TG 18:0_34:1

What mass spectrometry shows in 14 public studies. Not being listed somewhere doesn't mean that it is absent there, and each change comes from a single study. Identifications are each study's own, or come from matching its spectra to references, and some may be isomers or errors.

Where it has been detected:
  blood plasma (Homo sapiens); 3 studies
  liver (Mus musculus); 2 studies
  blood serum (Homo sapiens); 1 study
  umbilical cord blood plasma (Homo sapiens); 1 study
  MCF-7 cells (Homo sapiens); 1 study
  T-47D cells (Homo sapiens); 1 study
  A549 cells (Homo sapiens); 1 study
  T3M4 cells (Homo sapiens); 1 study
  bone marrow-derived macrophages (Mus musculus); 1 study
  liver tumor (Mus musculus); 1 study
  mPDAC1 cells (Mus musculus); 1 study
  pancreatic cancer cells (Mus musculus); 1 study
  white adipose tissue (Myotis lucifugus); 1 study

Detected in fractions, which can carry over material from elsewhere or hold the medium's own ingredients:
  SH-SY5Y cells, endolysosomes (Homo sapiens); 1 study

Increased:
  bone marrow-derived macrophages from male C57BL/6J mice | acetylated LDL preload vs untreated | 6.2-fold (n=4)
  bone marrow-derived macrophages from male C57BL/6J mice | TLR2 ligand (48 h) vs untreated | 2.1-fold (n=4)
  bone marrow-derived macrophages from male C57BL/6J mice | TLR3 ligand (48 h) vs untreated | 16-fold (n=4)
  bone marrow-derived macrophages from male C57BL/6J mice | TLR4 ligand (48 h) vs untreated | 36-fold (n=4); this study has 5 more such comparisons
  bone marrow-derived macrophages differentiated in culture from C57BL/6J mice | TLR3 ligand (24 h) vs untreated | 1.7-fold (n=4)
  bone marrow-derived macrophages differentiated in culture from C57BL/6J mice | TLR4 ligand (24 h) vs untreated | 2.3-fold (n=4)
  bone marrow-derived macrophages differentiated in culture from C57BL/6J mice | TLR2 ligand (48 h) vs untreated | 2.6-fold (n=4)
  bone marrow-derived macrophages differentiated in culture from C57BL/6J mice | TLR3 ligand (48 h) vs untreated | 8.6-fold (n=4); this study has 3 more such comparisons
  bone marrow-derived macrophages from C57BL/6J mice | TLR2 ligand (48 h) vs untreated, wild type | 3-fold (n=4)
  bone marrow-derived macrophages from C57BL/6J mice | TLR3 ligand (48 h) vs untreated, wild type | 6.3-fold (n=3)
  bone marrow-derived macrophages from C57BL/6J mice | TLR4 ligand (48 h) vs untreated, wild type | 12-fold (n=4)
  bone marrow-derived macrophages from C57BL/6J mice | TLR2 ligand (48 h) vs untreated, TRIF knockout | 2.5-fold (n=4); this study has 2 more such comparisons
  bone marrow-derived macrophages from C57BL/6J mice | TLR2 ligand (48 h) vs untreated | 2.6-fold (n=4)
  bone marrow-derived macrophages from C57BL/6J mice | TLR3 ligand (48 h) vs untreated | 16-fold (n=4)
  bone marrow-derived macrophages from C57BL/6J mice | TLR4 ligand (48 h) vs untreated | 15-fold (n=4)
  bone marrow-derived macrophages from C57BL/6J mice | TLR7 ligand (48 h) vs untreated | 9.7-fold (n=4); this study has 2 more such comparisons
  bone marrow-derived macrophages from C57BL/6J mice, wild-type | interferon-beta vs untreated | 1.7-fold (n=4)
  bone marrow-derived macrophages from C57BL/6J mice, wild-type | TLR3 ligand vs untreated | 5.6-fold (n=4)
  bone marrow-derived macrophages from C57BL/6J mice, wild-type | TLR4 ligand vs untreated | 6-fold (n=4)
  bone marrow-derived macrophages from C57BL/6J mice, wild-type | TLR4 ligand plus interferon-gamma vs untreated | 9.1-fold (n=4); this study has 3 more such comparisons
  liver of adult male C57BL/6N mice | high fat diet vs control diet, both PBS injected | 11-fold (n=4)
  human MCF-7 breast cancer cells | giredestrant (2 days) vs DMSO | 1.7-fold (n=4)
  human MCF-7 breast cancer cells | giredestrant (7 days) vs DMSO | 2.2-fold (n=4)
  human MCF-7 breast cancer cells | giredestrant (1 nM, 7 days) vs DMSO | 2.4-fold (n=4)
  human MCF-7 breast cancer cells | palbociclib (200 nM, 7 days) vs DMSO | 2.3-fold (n=4)
  human MCF-7 breast cancer cells | giredestrant plus palbociclib (7 days) vs DMSO | 5.5-fold (n=4)

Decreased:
  human A549 lung cancer cells with doxycycline-inducible NRF2 shRNA and rescue construct | doxycycline vs no doxycycline, luciferase construct | 1.9-fold (n=4)
  KrasG12D; Trp53-null mouse pancreatic ductal adenocarcinoma cells (mPDAC1) cultured in TIFM | lipid-depleted vs lipid-replete serum, in TIFM | 1.6-fold (n=3)
  human T-47D breast cancer cells | giredestrant plus palbociclib (7 days) vs DMSO | 1.7-fold (n=4)